## ygeW (Putative carbamoyltransferase YgeW) in Escherichia coli [Q46803]

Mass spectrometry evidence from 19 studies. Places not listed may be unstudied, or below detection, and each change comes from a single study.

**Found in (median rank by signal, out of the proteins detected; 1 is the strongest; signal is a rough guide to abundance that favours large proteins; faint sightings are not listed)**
adhered cells: #280 of 950 (1 study)
biofilm: #770 of 2100 (2 studies, 350 to 1200)
cultured cells (Escherichia coli with Piromyces finnis): #730 of 1600 (1 study)
cultured cells: #910 of 2000 (13 studies, middle half 590 to 1100)
cultured cells (Escherichia coli with Escherichia phage hildybeyeler): #1500 of 2400 (1 study)

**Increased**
human serum vs RPMI medium, 2 h — Escherichia coli clinical strain MS14387 cells — 3.5x (n=6)
5x rnpA49 amplification vs rnpA49 parent, both at 30 C — Escherichia coli K-12 MG1655 cultures — 1.4x (n=2)
tusA deletion vs wild type — Escherichia coli BW25113 cells grown anaerobically in LB with nitrate — 9.4x (n=3)
corramycin (0.125x MIC) vs DMSO — Escherichia coli ATCC 25922 cells grown in LB to early stationary phase — 2.5x (n=4)

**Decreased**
soft HA gel (44 Pa) vs stiffer HA gel (2 kPa) — Escherichia coli K-12 cells adhered for 3 h to hyaluronic acid hydrogels — 4.9x (n=3)
periplasmic hGH production (DsbA signal peptide) vs empty vector — Escherichia coli W3110 Δrha cells carrying a rhamnose-inducible expression vector, grown in LB — 3.4x (n=3)
periplasmic hGH production (Hbp signal peptide) vs empty vector — Escherichia coli W3110 Δrha cells carrying a rhamnose-inducible expression vector, grown in LB — 6.2x (n=3)
periplasmic hGH production (OmpA signal peptide) vs empty vector — Escherichia coli W3110 Δrha cells carrying a rhamnose-inducible expression vector, grown in LB — 2.9x (n=3)
periplasmic hGH production (PhoA signal peptide) vs empty vector — Escherichia coli W3110 Δrha cells carrying a rhamnose-inducible expression vector, grown in LB — 1.8x (n=3)
lon E240K suppressor vs rnpA49 parent, both at 30 C — Escherichia coli K-12 MG1655 cultures — 1.8x (n=2)
lon E240K suppressor vs rnpA49 parent, both at 40 C — Escherichia coli K-12 MG1655 cultures — 2.9x (n=2)
5x rnpA49 amplification vs rnpA49 parent, both at 40 C — Escherichia coli K-12 MG1655 cultures — 1.4x (n=2)
tolC ybjP double deletion vs wild type, stationary phase — Escherichia coli BW25113 cells grown in Mueller Hinton broth, stationary phase — 7.6x (n=3)
tsp deletion vs wild type — Escherichia coli K-12 MG1655 cells in late stationary phase LB culture — 1.5x (n=3)